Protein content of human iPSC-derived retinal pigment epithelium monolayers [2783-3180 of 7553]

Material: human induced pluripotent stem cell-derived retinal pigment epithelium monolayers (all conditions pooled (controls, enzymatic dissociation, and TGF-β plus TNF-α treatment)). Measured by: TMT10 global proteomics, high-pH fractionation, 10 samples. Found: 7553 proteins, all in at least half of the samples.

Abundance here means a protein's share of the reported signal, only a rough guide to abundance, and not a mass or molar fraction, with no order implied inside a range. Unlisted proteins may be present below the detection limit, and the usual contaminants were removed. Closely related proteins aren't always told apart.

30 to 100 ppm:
AAAS (Aladin); AAMDC (Mth938 domain-containing protein); ABCB6 (ATP-binding cassette sub-family B member 6); ABCF2 (ATP-binding cassette sub-family F member 2); ABCF3 (ATP-binding cassette sub-family F member 3); ABRAXAS2 (BRISC complex subunit Abraxas 2); ACAD11 (Acyl-CoA dehydrogenase family member 11); ACAD8 (Isobutyryl-CoA dehydrogenase, mitochondrial); ACOT11 (Acyl-coenzyme A thioesterase 11); ACOT13 (Acyl-coenzyme A thioesterase 13); ACP1 (Low molecular weight phosphotyrosine protein phosphatase); ACP5 (Tartrate-resistant acid phosphatase type 5); ACSS2 (Acetyl-coenzyme A synthetase, cytoplasmic); ADO (2-aminoethanethiol dioxygenase); AFAP1 (Actin filament-associated protein 1); AJUBA (LIM domain-containing protein ajuba); AKAP17A (A-kinase anchor protein 17A); AKAP8 (A-kinase anchor protein 8); ALAD (Delta-aminolevulinic acid dehydratase).
ALCAM (CD166 antigen); ALKBH5 (RNA demethylase ALKBH5); ANK2 (Ankyrin-2); APLP2 (Amyloid beta precursor like protein 2); APOO (MICOS complex subunit MIC26); ARAP1 (Arf-GAP with Rho-GAP domain, ANK repeat and PH domain-containing protein 1); ARHGEF18 (Rho guanine nucleotide exchange factor 18); ARHGEF37 (Rho guanine nucleotide exchange factor 37); ARID4B (AT-rich interactive domain-containing protein 4B); ARMC9 (LisH domain-containing protein ARMC9); ARMCX3 (Armadillo repeat-containing X-linked protein 3); ASNS (Asparagine synthetase [glutamine-hydrolyzing]); ASPSCR1 (Tether containing UBX domain for GLUT4); ATG5 (Autophagy protein 5); ATP11C (Phospholipid-transporting ATPase IG); ATP5MK (ATP synthase F(0) complex subunit k, mitochondrial); ATP6V0A2 (V-type proton ATPase 116 kDa subunit a 2); ATP6V1C2 (V-type proton ATPase subunit C 2); ATP6V1D (V-type proton ATPase subunit D).
ATP6V1F (V-type proton ATPase subunit F); ATP6V1G1 (V-type proton ATPase subunit G 1); ATRN (Attractin); BACC1 (BPTF-associated chromatin complex component 1); BAD (Bcl2-associated agonist of cell death); BAG2 (BAG family molecular chaperone regulator 2); BAX (Apoptosis regulator BAX); BCKDHB (2-oxoisovalerate dehydrogenase subunit beta, mitochondrial); BCL10 (B-cell lymphoma/leukemia 10); BLTP3B (Bridge-like lipid transfer protein family member 3B); BNC1 (Zinc finger protein basonuclin-1); BTAF1 (TATA-binding protein-associated factor 172); BTD (Biotinidase); C17orf75 (Protein Njmu-R1); C1orf198 (Uncharacterized protein C1orf198); C1orf226 (Uncharacterized protein C1orf226); CAAP1 (Caspase activity and apoptosis inhibitor 1); CAB39L (Calcium-binding protein 39-like); CACNB2 (Voltage-dependent L-type calcium channel subunit beta-2).
CALCOCO2 (Calcium-binding and coiled-coil domain-containing protein 2); CAMSAP1 (Calmodulin-regulated spectrin-associated protein 1); CAMSAP3 (Calmodulin-regulated spectrin-associated protein 3); CARS2 (Probable cysteine--tRNA ligase, mitochondrial); CAV1 (Caveolin-1); CCDC51 (Mitochondrial potassium channel); CCM2 (Cerebral cavernous malformations 2 protein); CCP110/CCDC121 (Centriolar coiled-coil protein of 110 kDa); CCZ1/CCZ1B (Vacuolar fusion protein CCZ1 homolog); CD59 (CD59 glycoprotein); CD9 (CD9 antigen); CDC40 (Pre-mRNA-processing factor 17); CDC42BPA (Serine/threonine-protein kinase MRCK alpha); CDH3 (Cadherin-3); CDK5RAP3 (CDK5 regulatory subunit-associated protein 3); CEBPZ (CCAAT/enhancer-binding protein zeta); CEMIP2 (Cell surface hyaluronidase CEMIP2); CGN (Cingulin); CHMP5 (Charged multivesicular body protein 5).
CHTOP (Chromatin target of PRMT1 protein); CIAO1 (Probable cytosolic iron-sulfur protein assembly protein CIAO1); CLPB (Mitochondrial disaggregase); CLPTM1 (Putative lipid scramblase CLPTM1); CNOT3 (CCR4-NOT transcription complex subunit 3); COASY (Bifunctional coenzyme A synthase); COG5 (Conserved oligomeric Golgi complex subunit 5); COIL (Coilin); COL4A1 (Collagen alpha-1(IV) chain); COPE (Coatomer subunit epsilon); COPS7A (COP9 signalosome complex subunit 7a); COPS7B (COP9 signalosome complex subunit 7b); COPZ1 (Coatomer subunit zeta-1); COQ5 (2-methoxy-6-polyprenyl-1,4-benzoquinol methylase, mitochondrial); COX6C (Cytochrome c oxidase subunit 6C); CPD (Carboxypeptidase D); CPPED1 (Serine/threonine-protein phosphatase CPPED1); CPS1 (Carbamoyl-phosphate synthase [ammonia], mitochondrial); CPVL (Probable serine carboxypeptidase CPVL).
CREB1 (Cyclic AMP-responsive element-binding protein 1); CREBBP (CREB-binding protein); CRELD1 (Protein disulfide isomerase CRELD1); CRELD2 (Protein disulfide isomerase CRELD2); CRNKL1 (Crooked neck-like protein 1); CSNK1A1 (Casein kinase I isoform alpha); CTNND2 (Catenin delta-2); CUTA (Protein CutA); CUX1 (Homeobox protein cut-like 1); CWC15 (Spliceosome-associated protein CWC15 homolog); CWC22 (Pre-mRNA-splicing factor CWC22 homolog); CYC1 (Cytochrome c1, heme protein, mitochondrial); DAAM2 (Disheveled-associated activator of morphogenesis 2); DCAF1 (DDB1- and CUL4-associated factor 1); DCUN1D1 (DCN1-like protein 1); DDX50 (ATP-dependent RNA helicase DDX50); DDX54 (ATP-dependent RNA helicase DDX54); DENND10/DENND10P1 (DENN domain-containing protein 10); DENND4A (C-myc promoter-binding protein).
DERA (Deoxyribose-phosphate aldolase); DGUOK (Deoxyguanosine kinase, mitochondrial); DHTKD1 (2-oxoadipate dehydrogenase complex component E1); DHX16 (Pre-mRNA-splicing factor ATP-dependent RNA helicase DHX16); DIP2C (Disco-interacting protein 2 homolog C); DNAJA3 (DnaJ homolog subfamily A member 3, mitochondrial); DNAJB2 (DnaJ homolog subfamily B member 2); DNAJC2 (DnaJ homolog subfamily C member 2); DNMT3A (DNA (cytosine-5)-methyltransferase 3A); DNPH1 (5-hydroxymethyl-dUMP N-hydrolase); DOCK5 (Dedicator of cytokinesis protein 5); DRAP1 (Dr1-associated corepressor); DTD1 (D-aminoacyl-tRNA deacylase 1); DUSP3 (Dual specificity protein phosphatase 3); DYRK1A (Dual specificity tyrosine-phosphorylation-regulated kinase 1A); EBP (3-beta-hydroxysteroid-Delta(8),Delta(7)-isomerase); EIPR1 (EARP and GARP complex-interacting protein 1); EMC8 (ER membrane protein complex subunit 8); EMILIN3 (EMILIN-3).
EPB41L4A (Band 4.1-like protein 4A); ERMN (Ermin); FAM114A1 (Protein NOXP20); FAM83H (Protein FAM83H); FEN1 (Flap endonuclease 1); FN3KRP (Ketosamine-3-kinase); FNBP1 (Formin-binding protein 1); GABPA (GA-binding protein alpha chain); GALC (Galactocerebrosidase); GCAT (2-amino-3-ketobutyrate coenzyme A ligase, mitochondrial); GDAP2 (Ganglioside-induced differentiation-associated protein 2); GFUS (GDP-L-fucose synthase); GGT1/GGT3P (Glutathione hydrolase 1 proenzyme); GIPC1 (PDZ domain-containing protein GIPC1); GNAZ (Guanine nucleotide-binding protein G(z) subunit alpha); GNB3 (Guanine nucleotide-binding protein G(I)/G(S)/G(T) subunit beta-3); GNG12 (Guanine nucleotide-binding protein G(I)/G(S)/G(O) subunit gamma-12); GNL3 (Guanine nucleotide-binding protein-like 3); GNPDA2 (Glucosamine-6-phosphate deaminase 2).
GOLM1 (Golgi membrane protein 1); GPCPD1 (Glycerophosphocholine phosphodiesterase GPCPD1); H1-0 (Histone H1.0); H2AZ2/H2AZ1 (Histone H2A.V); HAGH (Hydroxyacylglutathione hydrolase, mitochondrial); HEBP2 (Heme-binding protein 2); HEPH (Hephaestin); HINT3 (Adenosine 5'-monophosphoramidase HINT3); HLCS (Biotin--protein ligase); HMBS (Porphobilinogen deaminase); HNMT (Histamine N-methyltransferase); HSD17B11 (Estradiol 17-beta-dehydrogenase 11); HSPB8 (Heat shock protein beta-8); IBA57 (Iron-sulfur cluster assembly factor IBA57, mitochondrial); IDH3G (Isocitrate dehydrogenase [NAD] subunit gamma, mitochondrial); IDS (Iduronate 2-sulfatase); IFT122 (Intraflagellar transport protein 122 homolog); IPO11 (Importin-11); ITGA3 (Integrin alpha-3).
ITPR2 (Inositol 1,4,5-trisphosphate-gated calcium channel ITPR2); JAM3 (Junctional adhesion molecule C); KANK3 (KN motif and ankyrin repeat domain-containing protein 3); KAT7 (Histone acetyltransferase KAT7); KCMF1 (E3 ubiquitin-protein ligase KCMF1); KDM2A (Lysine-specific demethylase 2A); KDSR (3-ketodihydrosphingosine reductase); KLHL22 (Kelch-like protein 22); KRI1 (Protein KRI1 homolog); LAMA2 (Laminin subunit alpha-2); LAMTOR3 (Ragulator complex protein LAMTOR3); LGMN (Legumain); LNPEP (Leucyl-cystinyl aminopeptidase); LPCAT2 (Lysophosphatidylcholine acyltransferase 2); LRRC41 (Leucine-rich repeat-containing protein 41); LSM12 (Protein LSM12); LSM8 (U6 snRNA-associated Sm-like protein LSm8); LTBP3 (Latent-transforming growth factor beta-binding protein 3); MACROD1 (ADP-ribose glycohydrolase MACROD1).
MAP3K2 (Mitogen-activated protein kinase kinase kinase 2); MAPK14 (Mitogen-activated protein kinase 14); MAPKAPK2 (MAP kinase-activated protein kinase 2); MBD3 (Methyl-CpG-binding domain protein 3); MBNL1 (Muscleblind-like protein 1); MCFD2 (Multiple coagulation factor deficiency protein 2); MECR (Enoyl-[acyl-carrier-protein] reductase, mitochondrial); MGST3 (Glutathione S-transferase 3, mitochondrial); MICOS13 (MICOS complex subunit MIC13); MIDEAS (Mitotic deacetylase-associated SANT domain protein); MIPEP (Mitochondrial intermediate peptidase); MRI1 (Methylthioribose-1-phosphate isomerase); MRPL1 (Large ribosomal subunit protein uL1m); MRPL19 (Large ribosomal subunit protein bL19m); MRPL46 (Large ribosomal subunit protein mL46); MSI1 (RNA-binding protein Musashi homolog 1); MSI2 (RNA-binding protein Musashi homolog 2); MSRA (Mitochondrial peptide methionine sulfoxide reductase); MT1X (Metallothionein-1X).
MTCH1 (Mitochondrial carrier homolog 1); MTCL1 (Microtubule cross-linking factor 1); MTM1 (Myotubularin); MTMR1 (Phosphatidylinositol-3-phosphate phosphatase MTMR1); MTPAP (Poly(A) RNA polymerase, mitochondrial); MTX1 (Metaxin-1); NARS2 (Asparaginyl-tRNA synthetase); NCOA2 (Nuclear receptor coactivator 2); NCOA5 (Nuclear receptor coactivator 5); NCOA7 (Nuclear receptor coactivator 7); NDRG2 (Protein NDRG2); NDUFA13 (NADH dehydrogenase [ubiquinone] 1 alpha subcomplex subunit 13); NDUFA5 (NADH dehydrogenase [ubiquinone] 1 alpha subcomplex subunit 5); NDUFB5 (NADH dehydrogenase [ubiquinone] 1 beta subcomplex subunit 5, mitochondrial); NDUFB8 (NADH dehydrogenase [ubiquinone] 1 beta subcomplex subunit 8, mitochondrial); NDUFB9 (NADH dehydrogenase [ubiquinone] 1 beta subcomplex subunit 9); NEDD8-MDP1 (Magnesium-dependent phosphatase 1); NELFB (Negative elongation factor B); NELFE (Negative elongation factor E).
NEU1 (Sialidase-1); NFKB2 (Nuclear factor NF-kappa-B p100 subunit); NFU1 (NFU1 iron-sulfur cluster scaffold homolog, mitochondrial); NIF3L1 (NIF3-like protein 1); NISCH (Nischarin); NIT1 (Deaminated glutathione amidase); NPNT (Nephronectin); NPTN (Neuroplastin); NQO2 (Ribosyldihydronicotinamide dehydrogenase [quinone]); NRAS (GTPase NRas); NTPCR (Cancer-related nucleoside-triphosphatase); NUBP1 (Cytosolic Fe-S cluster assembly factor NUBP1); NUP37 (Nucleoporin Nup37); OTX2 (Homeobox protein OTX2); PACSIN3 (Protein kinase C and casein kinase substrate in neurons protein 3); PAIP1 (Polyadenylate-binding protein-interacting protein 1); PCDHA7/PCDHA5/PCDHA12/… (Protocadherin alpha-7); PCK2 (Phosphoenolpyruvate carboxykinase [GTP], mitochondrial); PDCD11 (Protein RRP5 homolog).
PDCD6 (Programmed cell death protein 6); PDE12 (2',5'-phosphodiesterase 12); PDGFC (Platelet-derived growth factor C); PDLIM1 (PDZ and LIM domain protein 1); PDXP (Chronophin); PDZD8 (PDZ domain-containing protein 8); PEF1 (Peflin); PES1 (Pescadillo homolog); PEX19/DCAF8 (Peroxisomal biogenesis factor 19); PHACTR2 (Phosphatase and actin regulator 2); PHF3 (PHD finger protein 3); PHF6 (PHD finger protein 6); PIK3R4 (Phosphoinositide 3-kinase regulatory subunit 4); PLGRKT (Plasminogen receptor (KT)); PLRG1 (Pleiotropic regulator 1); PLXNB1 (Plexin-B1); PMM2 (Phosphomannomutase 2); POGLUT3 (Protein O-glucosyltransferase 3); POLR1C (DNA-directed RNA polymerases I and III subunit RPAC1).
PPIE (Peptidyl-prolyl cis-trans isomerase E); PPIP5K2 (Inositol hexakisphosphate and diphosphoinositol-pentakisphosphate kinase 2); PPP1R12C (Protein phosphatase 1 regulatory subunit 12C); PPP1R13L (RelA-associated inhibitor); PPWD1 (Peptidylprolyl isomerase domain and WD repeat-containing protein 1); PRMT7 (Protein arginine N-methyltransferase 7); PRPF39 (Pre-mRNA-processing factor 39); PRUNE1 (Exopolyphosphatase PRUNE1); PSMF1 (Proteasome inhibitor PI31 subunit); PTPN14 (Tyrosine-protein phosphatase non-receptor type 14); PTRHD1 (Putative peptidyl-tRNA hydrolase PTRHD1); PYCR1 (Pyrroline-5-carboxylate reductase 1, mitochondrial); RAB11FIP5 (Rab11 family-interacting protein 5); RAB12 (Ras-related protein Rab-12); RAB21 (Ras-related protein Rab-21); RAB3IL1 (Guanine nucleotide exchange factor for Rab-3A); RAP2B (Ras-related protein Rap-2b); RASAL2 (Ras GTPase-activating protein nGAP); RBBP6 (E3 ubiquitin-protein ligase RBBP6).
RBBP9 (Serine hydrolase RBBP9); RBM22 (Pre-mRNA-splicing factor RBM22); RBM28 (RNA-binding protein 28); RCHY1 (RING finger and CHY zinc finger domain-containing protein 1); RFC2 (Replication factor C subunit 2); RFC4 (Replication factor C subunit 4); RHOT1 (Mitochondrial Rho GTPase 1); RIF1 (Telomere-associated protein RIF1); RING1 (E3 ubiquitin-protein ligase RING1); RLF (Zinc finger protein Rlf); RPL22 (Large ribosomal subunit protein eL22); RPL26 (Large ribosomal subunit protein uL24); RPL29 (Large ribosomal subunit protein eL29); RPL36 (Large ribosomal subunit protein eL36); RPL37 (Large ribosomal subunit protein eL37); RPLP1 (Large ribosomal subunit protein P1); RPS6KB1 (Ribosomal protein S6 kinase beta-1); RRM2B (Ribonucleoside-diphosphate reductase subunit M2 B); RSU1 (Ras suppressor protein 1).
RUFY2 (RUN and FYVE domain-containing protein 2); S100A2 (Protein S100-A2); SCO1 (Protein SCO1 homolog, mitochondrial); SCYL1 (N-terminal kinase-like protein); SDF2L1 (Stromal cell-derived factor 2-like protein 1); SEC61A1 (Protein transport protein Sec61 subunit alpha isoform 1); SEMA3C (Semaphorin-3C); SEMA4A (Semaphorin-4A); SEPHS1 (Selenide, water dikinase 1); SETD1A (Histone-lysine N-methyltransferase SETD1A); SGK3 (Serine/threonine-protein kinase Sgk3); SH3GLB2 (Endophilin-B2); SLC23A2 (Solute carrier family 23 member 2); SLC26A11 (Sodium-independent sulfate anion transporter); SLC6A13 (Sodium- and chloride-dependent GABA transporter 2); SLC6A15 (Sodium-dependent neutral amino acid transporter B(0)AT2); SLC9A1 (Sodium/hydrogen exchanger 1); SLFN5 (Schlafen family member 5); SLIT3 (Slit homolog 3 protein).
SLU7 (Pre-mRNA-splicing factor SLU7); SMARCB1 (SWI/SNF-related matrix-associated actin-dependent regulator of chromatin subfamily B member 1); SMN1 (Survival motor neuron protein); SNAP29 (Synaptosomal-associated protein 29); SNIP1 (Smad nuclear-interacting protein 1); SNW1 (SNW domain-containing protein 1); SNX9 (Sorting nexin-9); SPAG7 (Sperm-associated antigen 7); SPATA20 (Spermatogenesis-associated protein 20); SPRYD4 (SPRY domain-containing protein 4); SRP14 (Signal recognition particle 14 kDa protein); SRPK1 (SRSF protein kinase 1); SRPRA (Signal recognition particle receptor subunit alpha); SRR (Serine racemase); STRN4 (Striatin-4); STXBP3 (Syntaxin-binding protein 3); STXBP4 (Syntaxin-binding protein 4); SUMO1 (Small ubiquitin-related modifier 1); SUOX (Sulfite oxidase, mitochondrial).
SUPT4H1 (Transcription elongation factor SPT4); SYNJ1 (Synaptojanin-1); TARS2 (Threonine--tRNA ligase, mitochondrial); TBC1D24 (TBC1 domain family member 24); TEX10 (Testis-expressed protein 10); TFIP11 (Tuftelin-interacting protein 11); TGFB2 (Transforming growth factor beta-2 proprotein); THOC6 (THO complex subunit 6); TIA1 (Cytotoxic granule associated RNA binding protein TIA1); TIMM13 (Mitochondrial import inner membrane translocase subunit Tim13); TIMM8A (Mitochondrial import inner membrane translocase subunit Tim8 A); TM9SF1 (Transmembrane 9 superfamily member 1); TM9SF2 (Transmembrane 9 superfamily member 2); TM9SF4 (Transmembrane 9 superfamily member 4); TMED4 (Transmembrane emp24 domain-containing protein 4); TMEM106B (Transmembrane protein 106B); TMEM205 (Transmembrane protein 205); TMEM263 (Transmembrane protein 263); TOMM34 (Mitochondrial import receptor subunit TOM34).
TRA2A (Transformer-2 protein homolog alpha); TRAPPC3 (Trafficking protein particle complex subunit 3); TRAPPC9 (Trafficking protein particle complex subunit 9); TRIM2 (Tripartite motif-containing protein 2); TRIO (Triple functional domain protein); TRRAP (Transformation/transcription domain-associated protein); TSFM (Elongation factor Ts, mitochondrial); TSNAX (Translin-associated protein X); TTC19 (Tetratricopeptide repeat protein 19, mitochondrial); TTC28 (Tetratricopeptide repeat protein 28); TTYH2 (Protein tweety homolog 2); TUBA1C (Tubulin alpha-1C chain); UBE3C (Ubiquitin-protein ligase E3C); UBR1 (E3 ubiquitin-protein ligase UBR1); UBR5 (E3 ubiquitin-protein ligase UBR5); UFM1 (Ubiquitin-fold modifier 1); UQCR10 (Cytochrome b-c1 complex subunit 9); UQCRH/UQCRHL (Cytochrome b-c1 complex subunit 6, mitochondrial); VASN (Vasorin).
VIRMA (Protein virilizer homolog); VPS53 (Vacuolar protein sorting-associated protein 53 homolog); VPS8 (Vacuolar protein sorting-associated protein 8 homolog); VTA1 (Vacuolar protein sorting-associated protein VTA1 homolog); VWA5A (von Willebrand factor A domain-containing protein 5A); WAC (WW domain-containing adapter protein with coiled-coil); WASL (Actin nucleation-promoting factor WASL); WDR43 (WD repeat-containing protein 43); WWC1 (Protein KIBRA); WWOX (WW domain-containing oxidoreductase); XPO4 (Exportin-4); YTHDF3 (YTH domain-containing family protein 3); ZC3H7B (Zinc finger CCCH domain-containing protein 7B); ZNF148 (Zinc finger protein 148); ZNF608 (Zinc finger protein 608); ZNF800 (Zinc finger protein 800); ZNG1A/ZNG1E/ZNG1C/… (Zinc-regulated GTPase metalloprotein activator 1A); ZPR1 (Zinc finger protein ZPR1).